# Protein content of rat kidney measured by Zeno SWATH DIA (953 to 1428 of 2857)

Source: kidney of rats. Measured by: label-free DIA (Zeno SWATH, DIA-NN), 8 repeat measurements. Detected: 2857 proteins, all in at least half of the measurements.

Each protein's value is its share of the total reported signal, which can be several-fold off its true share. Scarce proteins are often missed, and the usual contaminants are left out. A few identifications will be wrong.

- Calb2, Calretinin: 160 ppm
- Nup85, Nuclear pore complex protein Nup85: 160 ppm
- Iyd, Iodotyrosine deiodinase 1: 160 ppm
- Ociad1, OCIA domain-containing protein 1: 150 ppm
- Hspa2, Heat shock-related 70 kDa protein 2: 150 ppm
- Pygb, Glycogen phosphorylase, brain form: 150 ppm
- Hpcal1, Hippocalcin-like protein 1: 150 ppm
- Arpc1b, Actin-related protein 2/3 complex subunit 1B: 150 ppm
- Rps15, Small ribosomal subunit protein uS19: 150 ppm
- Crat, Carnitine O-acetyltransferase: 150 ppm
- Pafah1b2, Platelet-activating factor acetylhydrolase IB subunit alpha2: 150 ppm
- Pak2, Serine/threonine-protein kinase PAK 2: 150 ppm
- Ddb1, DNA damage-binding protein 1: 150 ppm
- Srsf6, Serine/arginine-rich splicing factor 6: 150 ppm
- Dpys, Dihydropyrimidinase: 150 ppm
- Wars1, Tryptophan--tRNA ligase, cytoplasmic: 150 ppm
- Pfdn2, Prefoldin subunit 2: 150 ppm
- Lhpp, Phospholysine phosphohistidine inorganic pyrophosphate phosphatase: 150 ppm
- Gdi1, Rab GDP dissociation inhibitor alpha: 150 ppm
- Itga1, Integrin alpha-1: 150 ppm
- Capza1, F-actin-capping protein subunit alpha-1: 150 ppm
- Cdhr5, Cadherin-related family member 5: 150 ppm
- Snrpb, Small nuclear ribonucleoprotein-associated protein B: 150 ppm
- Cbr1, Carbonyl reductase [NADPH] 1: 150 ppm
- Mapk1, Mitogen-activated protein kinase 1: 150 ppm
- Atad3a, ATPase family AAA domain-containing protein 3A: 150 ppm
- Cyp2d26, Cytochrome P450 2D26: 150 ppm
- S100a4, Protein S100-A4: 150 ppm
- Crp, C-reactive protein: 150 ppm
- Nsfl1c, NSFL1 cofactor p47: 150 ppm
- Psmb2, Proteasome subunit beta type-2: 150 ppm
- Slc47a1, Multidrug and toxin extrusion protein 1: 150 ppm
- Ap1m1, AP-1 complex subunit mu-1: 150 ppm
- Ctsc, Dipeptidyl peptidase 1: 150 ppm
- Apeh, Acylamino-acid-releasing enzyme: 150 ppm
- Myo1d, Unconventional myosin-Id: 150 ppm
- Psmd2, 26S proteasome non-ATPase regulatory subunit 2: 140 ppm
- Safb, Scaffold attachment factor B1: 140 ppm
- Crkl, Crk-like protein: 140 ppm
- Isoc1, Isochorismatase domain-containing protein 1: 140 ppm
- Cpped1, Serine/threonine-protein phosphatase CPPED1: 140 ppm
- Nedd4, E3 ubiquitin-protein ligase NEDD4: 140 ppm
- Mapk3, Mitogen-activated protein kinase 3: 140 ppm
- Cbr4, 3-oxoacyl-[acyl-carrier-protein] reductase: 140 ppm
- Acsm5, Acyl-coenzyme A synthetase ACSM5, mitochondrial: 140 ppm
- Hsd11b2, 11-beta-hydroxysteroid dehydrogenase type 2: 140 ppm
- Eif2s1, Eukaryotic translation initiation factor 2 subunit 1: 140 ppm
- Arpc5l, Actin-related protein 2/3 complex subunit 5-like protein: 140 ppm
- Vwa5a, von Willebrand factor A domain-containing protein 5A: 140 ppm
- Tmed2, Transmembrane emp24 domain-containing protein 2: 140 ppm
- Txndc12, Thioredoxin domain-containing protein 12: 140 ppm
- Rtn4, Reticulon-4: 140 ppm
- Neu1, Sialidase-1: 140 ppm
- Mipep, Mitochondrial intermediate peptidase: 140 ppm
- Crk, Adapter molecule crk: 140 ppm
- Vcan, Versican core protein: 140 ppm, seen in 6 of 8
- Ufc1, Ubiquitin-fold modifier-conjugating enzyme 1: 140 ppm
- Fmo4, Dimethylaniline monooxygenase [N-oxide-forming] 4: 140 ppm
- Psmb5, Proteasome subunit beta type-5: 140 ppm
- Sarnp, SAP domain-containing ribonucleoprotein: 140 ppm
- Retsat, All-trans-retinol 13,14-reductase: 140 ppm
- Prkaca, cAMP-dependent protein kinase catalytic subunit alpha: 140 ppm
- Dcn, Decorin: 140 ppm
- Fkbp4, Peptidyl-prolyl cis-trans isomerase FKBP4: 140 ppm
- Arg2, Arginase-2, mitochondrial: 140 ppm
- Nexn, Nexilin: 140 ppm
- Eif3c, Eukaryotic translation initiation factor 3 subunit C: 140 ppm
- Arl3, ADP-ribosylation factor-like protein 3: 140 ppm
- Mt-nd5, NADH-ubiquinone oxidoreductase chain 5: 140 ppm
- Trappc3, Trafficking protein particle complex subunit 3: 140 ppm
- Rps27l, Small ribosomal subunit protein eS27-like: 140 ppm
- Serpina6, Corticosteroid-binding globulin: 140 ppm
- Q63010, Liver carboxylesterase B-1: 140 ppm
- Mapre1, Microtubule-associated protein RP/EB family member 1: 140 ppm
- Gtf2i, General transcription factor II-I: 130 ppm
- Rars1, Arginine--tRNA ligase, cytoplasmic: 130 ppm
- Parva, Alpha-parvin: 130 ppm
- Slc12a1, Solute carrier family 12 member 1: 130 ppm
- Tmed5, Transmembrane emp24 domain-containing protein 5: 130 ppm
- Trim28, Transcription intermediary factor 1-beta: 130 ppm
- Sugct, Succinyl-CoA:glutarate CoA-transferase: 130 ppm
- Gfm1, Elongation factor G, mitochondrial: 130 ppm
- Nat8b, N-acetyltransferase 8B: 130 ppm
- Ctnnb1, Catenin beta-1: 130 ppm
- Mrpl37, Large ribosomal subunit protein mL37: 130 ppm
- Lta4h, Leukotriene A-4 hydrolase: 130 ppm
- Pfkm, ATP-dependent 6-phosphofructokinase, muscle type: 130 ppm
- Prkar1a, cAMP-dependent protein kinase type I-alpha regulatory subunit: 130 ppm
- M6pr, Cation-dependent mannose-6-phosphate receptor: 130 ppm
- Pmpcb, Mitochondrial-processing peptidase subunit beta: 130 ppm
- Nudt5, ADP-sugar pyrophosphatase: 130 ppm
- Hsbp1, Heat shock factor-binding protein 1: 130 ppm
- Coq9, Ubiquinone biosynthesis protein COQ9, mitochondrial: 130 ppm
- Slc4a1, Band 3 anion transport protein: 130 ppm
- Eif3a, Eukaryotic translation initiation factor 3 subunit A: 130 ppm
- Ces1c, Carboxylesterase 1C: 130 ppm
- Acadsb, Short/branched chain specific acyl-CoA dehydrogenase, mitochondrial: 130 ppm
- Ddx25, ATP-dependent RNA helicase DDX25: 130 ppm
- Maoa, Amine oxidase [flavin-containing] A: 130 ppm
- Agt, Angiotensinogen: 130 ppm
- Tmem30a, Cell cycle control protein 50A: 130 ppm
- Sec13, Protein SEC13 homolog: 130 ppm
- Gprc5c, G-protein coupled receptor family C group 5 member C: 130 ppm
- Prodh2, Hydroxyproline dehydrogenase: 130 ppm
- Nudc, Nuclear migration protein nudC: 130 ppm
- Psap, Prosaposin: 130 ppm
- Etf1, Eukaryotic peptide chain release factor subunit 1: 130 ppm
- Vps29, Vacuolar protein sorting-associated protein 29: 130 ppm
- Mbnl2, Muscleblind-like protein 2: 130 ppm
- Cpt2, Carnitine O-palmitoyltransferase 2, mitochondrial: 130 ppm
- Msrb2, Methionine-R-sulfoxide reductase B2, mitochondrial: 130 ppm
- Me1, NADP-dependent malic enzyme: 130 ppm
- Pdlim5, PDZ and LIM domain protein 5: 130 ppm
- Cavin1, Caveolae-associated protein 1: 130 ppm
- Napa, Alpha-soluble NSF attachment protein: 120 ppm
- Map2k1, Dual specificity mitogen-activated protein kinase kinase 1: 120 ppm
- Kars1, Lysine--tRNA ligase: 120 ppm
- Tpd52l2, Tumor protein D54: 120 ppm
- Rnpep, Aminopeptidase B: 120 ppm
- Ube2d2b, Ubiquitin-conjugating enzyme E2 D2B: 120 ppm
- Ptk2, Focal adhesion kinase 1: 120 ppm
- Gnaq, Guanine nucleotide-binding protein G(q) subunit alpha: 120 ppm
- Rps29, Small ribosomal subunit protein uS14: 120 ppm
- Krt7, Keratin, type II cytoskeletal 7: 120 ppm
- Lamtor1, Ragulator complex protein LAMTOR1: 120 ppm
- Capn2, Calpain-2 catalytic subunit: 120 ppm
- Macrod1, ADP-ribose glycohydrolase MACROD1: 120 ppm
- Sbds, Ribosome maturation protein SBDS: 120 ppm
- Fkbp9, Peptidyl-prolyl cis-trans isomerase FKBP9: 120 ppm
- Eif3d, Eukaryotic translation initiation factor 3 subunit D: 120 ppm
- Septin9, Septin-9: 120 ppm
- Pxn, Paxillin: 120 ppm
- Npl, N-acetylneuraminate lyase: 120 ppm
- Rpl28, Large ribosomal subunit protein eL28: 120 ppm
- Tra2b, Transformer-2 protein homolog beta: 120 ppm
- Gmfb, Glia maturation factor beta: 120 ppm
- Strap, Serine-threonine kinase receptor-associated protein: 120 ppm
- Hmgn5, High mobility group nucleosome-binding domain-containing protein 5: 120 ppm
- Atad1, Outer mitochondrial transmembrane helix translocase: 120 ppm
- Cox6a1, Cytochrome c oxidase subunit 6A1, mitochondrial: 120 ppm
- Gamt, Guanidinoacetate N-methyltransferase: 120 ppm
- Plekhf1, Pleckstrin homology domain-containing family F member 1: 120 ppm
- Clpx, ATP-dependent clpX-like chaperone, mitochondrial: 120 ppm
- Slc22a2, Solute carrier family 22 member 2: 120 ppm
- Prxl2b, Prostamide/prostaglandin F synthase: 120 ppm
- Htra4, Serine protease HTR4: 120 ppm, seen in 7 of 8
- Ndufa11, NADH dehydrogenase [ubiquinone] 1 alpha subcomplex subunit 11: 120 ppm
- Cacybp, Calcyclin-binding protein: 120 ppm
- Tmpo, Lamina-associated polypeptide 2, isoform beta: 120 ppm
- Gnai3, Guanine nucleotide-binding protein G(i) subunit alpha-3: 120 ppm
- Aldh16a1, Aldehyde dehydrogenase family 16 member A1: 120 ppm
- Fubp1, Far upstream element-binding protein 1: 120 ppm
- RT1-Aw2, Class I histocompatibility antigen, Non-RT1.A alpha-1 chain: 120 ppm
- Enpp3, Ectonucleotide pyrophosphatase/phosphodiesterase family member 3: 120 ppm
- Rufy3, Protein RUFY3: 120 ppm
- Rab21, Ras-related protein Rab-21: 120 ppm
- Plgrkt, Plasminogen receptor (KT): 120 ppm
- Trim3, Tripartite motif-containing protein 3: 120 ppm
- Ssbp1, Single-stranded DNA-binding protein, mitochondrial: 110 ppm
- Plvap, Plasmalemma vesicle-associated protein: 110 ppm
- Gphn, Gephyrin: 110 ppm
- Eif5, Eukaryotic translation initiation factor 5: 110 ppm
- Ssb, Lupus La protein homolog: 110 ppm
- Psph, Phosphoserine phosphatase: 110 ppm
- Entpd5, Ectonucleoside triphosphate diphosphohydrolase 5: 110 ppm
- Gmps, GMP synthase [glutamine-hydrolyzing]: 110 ppm
- S100a10, Protein S100-A10: 110 ppm
- Dync1li1, Cytoplasmic dynein 1 light intermediate chain 1: 110 ppm
- Rab1b, Ras-related protein Rab-1B: 110 ppm
- Lypla2, Acyl-protein thioesterase 2: 110 ppm
- Ist1, IST1 homolog: 110 ppm
- Manf, Mesencephalic astrocyte-derived neurotrophic factor: 110 ppm
- Cops8, COP9 signalosome complex subunit 8: 110 ppm
- Hrg, Histidine-rich glycoprotein: 110 ppm
- Psmd1, 26S proteasome non-ATPase regulatory subunit 1: 110 ppm
- Exoc4, Exocyst complex component 4: 110 ppm
- Afm, Afamin: 110 ppm
- Epb41l1, Band 4.1-like protein 1: 110 ppm
- Vps36, Vacuolar protein-sorting-associated protein 36: 110 ppm
- Dnaja2, DnaJ homolog subfamily A member 2: 110 ppm
- Arl1, ADP-ribosylation factor-like protein 1: 110 ppm
- Nsf, Vesicle-fusing ATPase: 110 ppm
- Sec22b, Vesicle-trafficking protein SEC22b: 110 ppm
- Tmem126a, Transmembrane protein 126A: 110 ppm
- Pitpnb, Phosphatidylinositol transfer protein beta isoform: 110 ppm
- Ddah2, Putative hydrolase DDAH2: 110 ppm
- Purb, Transcriptional regulator protein Pur-beta: 110 ppm
- Flot2, Flotillin-2: 110 ppm
- Timm8b, Mitochondrial import inner membrane translocase subunit Tim8 B: 110 ppm
- Snu13, NHP2-like protein 1: 110 ppm
- Hacl1, 2-hydroxyacyl-CoA lyase 1: 110 ppm
- Mfsd4b, Sodium-dependent glucose transporter 1: 110 ppm
- Slc2a2, Solute carrier family 2, facilitated glucose transporter member 2: 110 ppm
- Ptpmt1, Phosphatidylglycerophosphatase and protein-tyrosine phosphatase 1: 110 ppm
- Csnk2b, Casein kinase II subunit beta: 110 ppm
- Spata6, Spermatogenesis-associated protein 6: 110 ppm, seen in 4 of 8
- Plg, Plasminogen: 110 ppm
- Dlg1, Disks large homolog 1: 110 ppm
- Cd36, Platelet glycoprotein 4: 110 ppm
- Coro1a, Coronin-1A: 100 ppm
- Eif4h, Eukaryotic translation initiation factor 4H: 100 ppm
- Ckmt2, Creatine kinase S-type, mitochondrial: 100 ppm
- Pdap1, 28 kDa heat- and acid-stable phosphoprotein: 100 ppm
- Top1, DNA topoisomerase 1: 100 ppm
- Rpl18a, Large ribosomal subunit protein eL20: 100 ppm
- Lancl1, Glutathione S-transferase LANCL1: 100 ppm
- Acad11, Acyl-CoA dehydrogenase family member 11: 100 ppm
- Psmb3, Proteasome subunit beta type-3: 100 ppm
- Folh1, Glutamate carboxypeptidase 2: 100 ppm
- Atp2b4, Plasma membrane calcium-transporting ATPase 4: 100 ppm
- Thrap3, Thyroid hormone receptor-associated protein 3: 100 ppm
- Dnajc3, DnaJ homolog subfamily C member 3: 100 ppm
- Kng1, Kininogen-1: 100 ppm
- Naga, Alpha-N-acetylgalactosaminidase: 100 ppm
- Chpt1, Cholinephosphotransferase 1: 100 ppm
- Dnajb11, DnaJ homolog subfamily B member 11: 100 ppm
- Cyb5b, Cytochrome b5 type B: 100 ppm
- Bzw1, eIF5-mimic protein 2: 100 ppm
- Tecr, Very-long-chain enoyl-CoA reductase: 100 ppm
- Ltbp2, Latent-transforming growth factor beta-binding protein 2: 100 ppm, seen in 5 of 8
- Ugt2b15, UDP-glucuronosyltransferase 2B15: 100 ppm
- Stxbp2, Syntaxin-binding protein 2: 100 ppm
- Ralb, Ras-related protein Ral-B: 100 ppm
- Qars1, Glutamine--tRNA ligase: 100 ppm
- Pygl, Glycogen phosphorylase, liver form: 100 ppm
- Stk24, Serine/threonine-protein kinase 24: 99 ppm
- Pcmt1, Protein-L-isoaspartate(D-aspartate) O-methyltransferase: 99 ppm
- Apoc1, Apolipoprotein C-I: 99 ppm
- Fdx1, Adrenodoxin, mitochondrial: 99 ppm
- Ggact, Gamma-glutamylaminecyclotransferase: 99 ppm
- Kalrn, Kalirin: 99 ppm
- Ostf1, Osteoclast-stimulating factor 1: 99 ppm
- Slc25a15, Mitochondrial ornithine transporter 1: 99 ppm
- Matr3, Matrin-3: 98 ppm
- Cd48, CD48 antigen: 98 ppm
- Hspb1, Heat shock protein beta-1: 98 ppm
- Ufm1, Ubiquitin-fold modifier 1: 98 ppm
- Prelp, Prolargin: 98 ppm
- Ces1e, Carboxylesterase 1E: 97 ppm
- Eif3e, Eukaryotic translation initiation factor 3 subunit E: 97 ppm
- Mpi, Mannose-6-phosphate isomerase: 97 ppm
- Yars1, Tyrosine--tRNA ligase, cytoplasmic: 97 ppm
- Mapt, Microtubule-associated protein tau: 97 ppm
- Chmp3, Charged multivesicular body protein 3: 97 ppm
- Vamp3, Vesicle-associated membrane protein 3: 96 ppm
- Map1, T-kininogen 1: 96 ppm
- Reg3b, Regenerating islet-derived protein 3-beta: 95 ppm
- Tomm22, Mitochondrial import receptor subunit TOM22 homolog: 95 ppm
- Timm21, Mitochondrial import inner membrane translocase subunit Tim21: 95 ppm
- Macf1, Microtubule-actin cross-linking factor 1: 95 ppm
- Slc22a1, Solute carrier family 22 member 1: 95 ppm
- Thy1, Thy-1 membrane glycoprotein: 95 ppm
- Copg1, Coatomer subunit gamma-1: 95 ppm
- Dbnl, Drebrin-like protein: 94 ppm
- Acly, ATP-citrate synthase: 94 ppm
- Snx27, Sorting nexin-27: 94 ppm
- Pea15, Astrocytic phosphoprotein PEA-15: 94 ppm
- Slc26a1, Sulfate anion transporter 1: 93 ppm
- Cav1, Caveolin-1: 93 ppm
- Ruvbl1, RuvB-like 1: 93 ppm
- Jup, Junction plakoglobin: 93 ppm
- Atp2b1, Plasma membrane calcium-transporting ATPase 1: 93 ppm
- Nostrin, Nostrin: 93 ppm, seen in 6 of 8
- Eml2, Echinoderm microtubule-associated protein-like 2: 92 ppm
- Cyp11a1, Cholesterol side-chain cleavage enzyme, mitochondrial: 92 ppm
- Nptn, Neuroplastin: 92 ppm
- Rbbp9, Serine hydrolase RBBP9: 92 ppm
- Cops4, COP9 signalosome complex subunit 4: 92 ppm
- Serpinb1a, Leukocyte elastase inhibitor A: 92 ppm
- Aqp2, Aquaporin-2: 91 ppm
- Dnm3, Dynamin-3: 91 ppm
- Vamp2, Vesicle-associated membrane protein 2: 91 ppm
- Cd9, CD9 antigen: 91 ppm
- Asah1, Acid ceramidase: 91 ppm
- Gchfr, GTP cyclohydrolase 1 feedback regulatory protein: 91 ppm
- Eif3j, Eukaryotic translation initiation factor 3 subunit J: 91 ppm
- Eif3b, Eukaryotic translation initiation factor 3 subunit B: 90 ppm
- Akap4, A-kinase anchor protein 4: 90 ppm, seen in 5 of 8
- Naaa, N-acylethanolamine-hydrolyzing acid amidase: 90 ppm
- Hras, GTPase HRas: 90 ppm
- Cyp4a14, Cytochrome P450 4A14: 90 ppm
- Tubb3, Tubulin beta-3 chain: 89 ppm
- Myl2, Myosin regulatory light chain 2, ventricular/cardiac muscle isoform: 89 ppm, seen in 4 of 8
- Hmox2, Heme oxygenase 2: 89 ppm
- Eif3i, Eukaryotic translation initiation factor 3 subunit I: 89 ppm
- Ppp1r7, Protein phosphatase 1 regulatory subunit 7: 89 ppm
- Abcb6, ATP-binding cassette sub-family B member 6: 88 ppm, seen in 5 of 8
- Gps1, COP9 signalosome complex subunit 1: 88 ppm
- Plpp3, Phospholipid phosphatase 3: 88 ppm
- Ca4, Carbonic anhydrase 4: 88 ppm
- Csnk2a1, Casein kinase II subunit alpha: 87 ppm
- RT1-Db1, Rano class II histocompatibility antigen, D-1 beta chain: 87 ppm
- Nqo2, Ribosyldihydronicotinamide dehydrogenase [quinone]: 87 ppm
- Myl3, Myosin light chain 3: 87 ppm, seen in 7 of 8
- Clu, Clusterin: 87 ppm
- Tm9sf4, Transmembrane 9 superfamily member 4: 86 ppm
- Phyhipl, Phytanoyl-CoA hydroxylase-interacting protein-like: 86 ppm
- Chp1, Calcineurin B homologous protein 1: 86 ppm
- Bag6, Large proline-rich protein BAG6: 85 ppm
- Prpsap2, Phosphoribosyl pyrophosphate synthase-associated protein 2: 85 ppm
- Ehd2, EH domain-containing protein 2: 85 ppm
- Mesd, LRP chaperone MESD: 85 ppm
- Synpo, Synaptopodin: 85 ppm
- Fis1, Mitochondrial fission 1 protein: 85 ppm
- Sugt1, Protein SGT1 homolog: 85 ppm
- Numb, Protein numb homolog: 85 ppm
- Tars1, Threonine--tRNA ligase 1, cytoplasmic: 84 ppm
- Eif3h, Eukaryotic translation initiation factor 3 subunit H: 84 ppm
- Cpne9, Copine-9: 84 ppm
- Cpt1b, Carnitine O-palmitoyltransferase 1, muscle isoform: 84 ppm
- Apex1, DNA repair nuclease/redox regulator APEX1: 84 ppm
- Pfn2, Profilin-2: 84 ppm
- Glg1, Golgi apparatus protein 1: 84 ppm
- Gaa, Lysosomal alpha-glucosidase: 84 ppm
- Preb, Guanine nucleotide-exchange factor SEC12: 84 ppm
- Cyp2d1, Cytochrome P450 2D1: 84 ppm
- Espn, Espin: 83 ppm
- Tpp2, Tripeptidyl-peptidase 2: 83 ppm
- Sacm1l, Phosphatidylinositol-3-phosphatase SAC1: 83 ppm
- Mlycd, Malonyl-CoA decarboxylase, mitochondrial: 83 ppm
- Nap1l4, Nucleosome assembly protein 1-like 4: 83 ppm
- Slc12a3, Solute carrier family 12 member 3: 82 ppm
- Rps6ka1, Ribosomal protein S6 kinase alpha-1: 82 ppm
- Ide, Insulin-degrading enzyme: 82 ppm
- Xpo1, Exportin-1: 82 ppm
- Cmas, N-acylneuraminate cytidylyltransferase: 82 ppm
- Hibch, 3-hydroxyisobutyryl-CoA hydrolase, mitochondrial: 82 ppm
- Phyhd1, Phytanoyl-CoA dioxygenase domain-containing protein 1: 82 ppm
- Wasl, Actin nucleation-promoting factor WASL: 81 ppm
- Rtn3, Reticulon-3: 81 ppm
- Mat2b, Methionine adenosyltransferase 2 subunit beta: 81 ppm
- Igg-2a, Ig gamma-2A chain C region: 81 ppm
- Serpina3n, Serine protease inhibitor A3N: 81 ppm
- Slc2a1, Solute carrier family 2, facilitated glucose transporter member 1: 81 ppm
- Pdlim7, PDZ and LIM domain protein 7: 81 ppm
- Nagk, N-acetyl-D-glucosamine kinase: 81 ppm
- Acox3, Peroxisomal acyl-coenzyme A oxidase 3: 81 ppm
- Ddx4, Probable ATP-dependent RNA helicase DDX4: 80 ppm
- Fxr1, RNA-binding protein FXR1: 80 ppm
- Emb, Embigin: 80 ppm
- Cdk5, Cyclin-dependent kinase 5: 80 ppm
- Ppp1r1a, Protein phosphatase 1 regulatory subunit 1A: 80 ppm
- Msrb1, Methionine-R-sulfoxide reductase B1: 80 ppm
- Vars1, Valine--tRNA ligase: 80 ppm
- Pfkl, ATP-dependent 6-phosphofructokinase, liver type: 80 ppm
- Apob, Apolipoprotein B-100: 80 ppm, seen in 7 of 8
- Cops2, COP9 signalosome complex subunit 2: 80 ppm
- Tor1aip1, Torsin-1A-interacting protein 1: 80 ppm
- Pdlim1, PDZ and LIM domain protein 1: 79 ppm
- Csrp2, Cysteine and glycine-rich protein 2: 79 ppm
- Hsd17b12, Very-long-chain 3-oxoacyl-CoA reductase: 79 ppm
- Slc22a5, Organic cation/carnitine transporter 2: 79 ppm
- Klc4, Kinesin light chain 4: 79 ppm
- Sumo1, Small ubiquitin-related modifier 1: 79 ppm
- Fhl2, Four and a half LIM domains protein 2: 79 ppm
- Tmem109, Voltage-gated monoatomic cation channel TMEM109: 78 ppm
- Mogs, Mannosyl-oligosaccharide glucosidase: 78 ppm
- Psmd9, 26S proteasome non-ATPase regulatory subunit 9: 78 ppm
- Slc5a2, Sodium/glucose cotransporter 2: 78 ppm
- Itih3, Inter-alpha-trypsin inhibitor heavy chain H3: 78 ppm
- Ykt6, Synaptobrevin homolog YKT6: 78 ppm
- Psmf1, Proteasome inhibitor PI31 subunit: 77 ppm
- Dnajc8, DnaJ homolog subfamily C member 8: 77 ppm
- Q642A4, UPF0598 protein C8orf82 homolog: 76 ppm
- Lzic, Protein LZIC: 76 ppm
- Pgp, Glycerol-3-phosphate phosphatase: 76 ppm
- Dpysl3, Dihydropyrimidinase-related protein 3: 76 ppm
- Pon2, Serum paraoxonase/arylesterase 2: 76 ppm
- Cyct, Cytochrome c, testis-specific: 76 ppm
- Fbln5, Fibulin-5: 76 ppm
- Arpp19, cAMP-regulated phosphoprotein 19: 76 ppm
- Eif3g, Eukaryotic translation initiation factor 3 subunit G: 75 ppm
- Capn1, Calpain-1 catalytic subunit: 75 ppm
- Serping1, Plasma protease C1 inhibitor: 75 ppm
- Sh3gl1, Endophilin-A2: 75 ppm
- Pafah2, Platelet-activating factor acetylhydrolase 2, cytoplasmic: 75 ppm
- Nolc1, Nucleolar and coiled-body phosphoprotein 1: 74 ppm
- Dctn1, Dynactin subunit 1: 74 ppm
- Plaa, Phospholipase A-2-activating protein: 74 ppm
- Csde1, Cold shock domain-containing protein E1: 74 ppm
- Mns1, Meiosis-specific nuclear structural protein 1: 74 ppm, seen in 7 of 8
- Tfam, Transcription factor A, mitochondrial: 74 ppm
- Siae, Sialate O-acetylesterase: 73 ppm
- Ilf3, Interleukin enhancer-binding factor 3: 73 ppm
- Rmdn3, Regulator of microtubule dynamics protein 3: 73 ppm
- Usp7, Ubiquitin carboxyl-terminal hydrolase 7: 73 ppm
- Aldh3a2, Aldehyde dehydrogenase family 3 member A2: 73 ppm
- Cast, Calpastatin: 73 ppm
- Fxn, Frataxin, mitochondrial: 73 ppm
- Cc2d1a, Coiled-coil and C2 domain-containing protein 1A: 72 ppm
- Abcb7, Iron-sulfur clusters transporter ABCB7, mitochondrial: 72 ppm
- Prkra, Interferon-inducible double-stranded RNA-dependent protein kinase activator A: 72 ppm
- Cavin2, Caveolae-associated protein 2: 72 ppm
- F11r, Junctional adhesion molecule A: 72 ppm
- Gna11, Guanine nucleotide-binding protein subunit alpha-11: 72 ppm
- Rbm8a, RNA-binding protein 8A: 72 ppm
- Uggt1, UDP-glucose:glycoprotein glucosyltransferase 1: 72 ppm
- Cdc42bpb, Serine/threonine-protein kinase MRCK beta: 72 ppm
- Lyn, Tyrosine-protein kinase Lyn: 72 ppm
- Fam136a, Protein FAM136A: 72 ppm
- Gnmt, Glycine N-methyltransferase: 72 ppm
- Sult1a1, Sulfotransferase 1A1: 72 ppm
- Bcl2l1, Bcl-2-like protein 1: 72 ppm
- Coro7, Coronin-7: 72 ppm
- Dhcr7, 7-dehydrocholesterol reductase: 71 ppm
- Des, Desmin: 71 ppm
- Nudt21, Cleavage and polyadenylation specificity factor subunit 5: 71 ppm
- Pdcd6, Programmed cell death protein 6: 71 ppm
- Stoml2, Stomatin-like protein 2, mitochondrial: 71 ppm
- Ntmt1, N-terminal Xaa-Pro-Lys N-methyltransferase 1: 71 ppm, seen in 4 of 8
- Rab9a, Ras-related protein Rab-9A: 71 ppm
- Exoc5, Exocyst complex component 5: 71 ppm
- Reg3g, Regenerating islet-derived protein 3-gamma: 71 ppm
- Herc4, Probable E3 ubiquitin-protein ligase HERC4: 71 ppm
- Ubqln1, Ubiquilin-1: 70 ppm
- Vps33b, Vacuolar protein sorting-associated protein 33B: 70 ppm
- Ptgr1, Prostaglandin reductase 1: 70 ppm
- Czib, CXXC motif containing zinc binding protein: 70 ppm
- Icam1, Intercellular adhesion molecule 1: 70 ppm
- Arhgap17, Rho GTPase-activating protein 17: 70 ppm
- Myo5b, Unconventional myosin-Vb: 70 ppm
- Pdcd10, Programmed cell death protein 10: 70 ppm
- Pi4ka, Phosphatidylinositol 4-kinase alpha: 70 ppm
- Isyna1, Inositol-3-phosphate synthase 1: 70 ppm
- Ppp1r12a, Protein phosphatase 1 regulatory subunit 12A: 70 ppm
- Mrpl38, Large ribosomal subunit protein mL38: 69 ppm
- G6pdx, Glucose-6-phosphate 1-dehydrogenase: 69 ppm
- F2, Prothrombin: 69 ppm
- Ndrg3, Protein NDRG3: 69 ppm
- Mecr, Enoyl-[acyl-carrier-protein] reductase, mitochondrial: 69 ppm
- Nmt1, Glycylpeptide N-tetradecanoyltransferase 1: 69 ppm
- Palld, Palladin: 69 ppm
- Fcho2, F-BAR domain only protein 2: 69 ppm
- Ap3m1, AP-3 complex subunit mu-1: 69 ppm
- Slco1a1, Solute carrier organic anion transporter family member 1A1: 68 ppm
- Stx7, Syntaxin-7: 68 ppm
- Dynlrb1, Dynein light chain roadblock-type 1: 68 ppm
- ifitm3, Interferon-induced transmembrane protein 3: 68 ppm
- Pfkp, ATP-dependent 6-phosphofructokinase, platelet type: 67 ppm
- Ncln, BOS complex subunit NCLN: 67 ppm
- Rnps1, RNA-binding protein with serine-rich domain 1: 67 ppm
- Phkg1, Phosphorylase b kinase gamma catalytic chain, skeletal muscle/heart isoform: 67 ppm, seen in 5 of 8
- Fxyd2, Sodium/potassium-transporting ATPase subunit gamma: 67 ppm
- Prps2, Ribose-phosphate pyrophosphokinase 2: 67 ppm
- Nap1l1, Nucleosome assembly protein 1-like 1: 67 ppm
- Fmo5, Flavin-containing monooxygenase 5: 67 ppm
- Emc10, ER membrane protein complex subunit 10: 67 ppm
- Edf1, Endothelial differentiation-related factor 1: 67 ppm
- Lztfl1, Leucine zipper transcription factor-like protein 1: 66 ppm
- Cnbp, CCHC-type zinc finger nucleic acid binding protein: 66 ppm
- Dmac2l, ATP synthase subunit s, mitochondrial: 66 ppm
- Fdxr, NADPH:adrenodoxin oxidoreductase, mitochondrial: 66 ppm
- Cr1l, Complement component receptor 1-like protein: 66 ppm
- Taco1, Translational activator of cytochrome c oxidase 1: 65 ppm
- Tjp1, Tight junction protein ZO-1: 65 ppm
- Kras, GTPase KRas: 65 ppm
- Pycr3, Pyrroline-5-carboxylate reductase 3: 65 ppm
- Rbm47, RNA-binding protein 47: 65 ppm
- Eps8, Epidermal growth factor receptor kinase substrate 8: 65 ppm
- Zwint, Outer kinetochore KNL1 complex subunit ZWINT: 65 ppm
- Scarb2, Lysosome membrane protein 2: 65 ppm
- Sae1, SUMO-activating enzyme subunit 1: 65 ppm
- P01836, Ig kappa chain C region, A allele: 65 ppm
- Prmt1, Protein arginine N-methyltransferase 1: 65 ppm
- Stx12, Syntaxin-12: 65 ppm
- Dek, Protein DEK: 65 ppm
- Aak1, AP2-associated protein kinase 1: 64 ppm
- Pcyt2, Ethanolamine-phosphate cytidylyltransferase: 64 ppm
- Ppm1b, Protein phosphatase 1B: 64 ppm
- Slc6a8, Sodium- and chloride-dependent creatine transporter 1: 64 ppm
- Nln, Neurolysin, mitochondrial: 64 ppm
- Grm1, Metabotropic glutamate receptor 1: 64 ppm, seen in 7 of 8
- C9, Complement component C9: 64 ppm
- Mink1, Misshapen-like kinase 1: 63 ppm
- Csk, Tyrosine-protein kinase CSK: 63 ppm
- Nucb2, Nucleobindin-2: 63 ppm